NOP14 co-immunoprecipitation from crosslinked human Jurkat cells versus isotype IgG, DMSO-treated

NOP14 is a nucleolar protein needed to mature 18S rRNA and assemble the small 40S ribosomal subunit, working with partners such as NOC4L and EMG1. Jurkat cells, a human T-cell acute lymphoblastic leukemia line, were treated with DMSO for 24 h and then crosslinked in intact cells with the membrane-permeable crosslinker DSSO so that transient partners would be held in place. NOP14 complexes were pulled down with an anti-NOP14 antibody and compared with pull-downs using a nonspecific isotype-matched antibody.

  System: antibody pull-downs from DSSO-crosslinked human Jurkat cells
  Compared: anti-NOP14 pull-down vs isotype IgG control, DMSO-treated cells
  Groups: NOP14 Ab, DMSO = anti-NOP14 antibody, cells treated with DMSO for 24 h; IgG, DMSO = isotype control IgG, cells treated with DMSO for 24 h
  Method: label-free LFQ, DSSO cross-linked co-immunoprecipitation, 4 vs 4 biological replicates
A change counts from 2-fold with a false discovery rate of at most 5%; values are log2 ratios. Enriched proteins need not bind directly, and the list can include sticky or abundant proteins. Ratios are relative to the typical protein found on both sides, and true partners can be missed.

Of 276 proteins compared, 16 were enriched.

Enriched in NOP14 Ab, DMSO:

| gene name | accession | name | log2 ratio | replicates agreeing | q |
| --- | --- | --- | --- | --- | --- |
| IPO5 | O00410 | Importin-5 | +3.1 | 4/4 | 0.001 |
| HNRNPA2B1 | P22626 | Heterogeneous nuclear ribonucleoproteins A2/B1 | +2.8 | 4/4 | 0.001 |
| HSD17B10 | Q99714 | 3-hydroxyacyl-CoA dehydrogenase type-2 | +2.0 | 4/4 | 0.001 |
| CAPZA1 | P52907 | F-actin-capping protein subunit alpha-1 | +1.4 | 4/4 | 0.001 |

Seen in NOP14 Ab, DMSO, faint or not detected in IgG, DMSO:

| gene | protein id | description | replicates detected |
| --- | --- | --- | --- |
| TFG | Q92734 | Protein TFG | 4/4 |
| SNAP29 | O95721 | Synaptosomal-associated protein 29 | 4/4 |
| NANS | Q9NR45 | N-acetylneuraminate-9-phosphate synthase | 4/4 |
| NOC4L | Q9BVI4 | Nucleolar complex protein 4 homolog | 4/4 |
| NOP14 | P78316 | Nucleolar protein 14 | 4/4 |
| DECR1 | Q16698 | 2,4-dienoyl-CoA reductase [(3E)-enoyl-CoA-producing], mitochondrial | 4/4 |
| NACC1 | Q96RE7 | Nucleus accumbens-associated protein 1 | 4/4 |
| DTWD2 | Q8NBA8 | tRNA-uridine aminocarboxypropyltransferase 2 | 4/4 |
| MTCL1 | Q9Y4B5 | Microtubule cross-linking factor 1 | 4/4 |
| CIZ1 | Q9ULV3 | Cip1-interacting zinc finger protein | 4/4 |
| SEPT7 | A0A024RA87 | Septin-7 | 4/4 |
| SEPTIN6 | Q14141 | Septin-6 | 4/4 |

NOP14 itself and its known ribosome-biogenesis partner NOC4L were detected only with the specific antibody. Several other enriched proteins, including mitochondrial enzymes such as HSD17B10 and DECR1 and the septins, have no obvious nucleolar role. Because crosslinking in whole cells also captures neighbouring and nonspecific proteins, these may not be direct partners.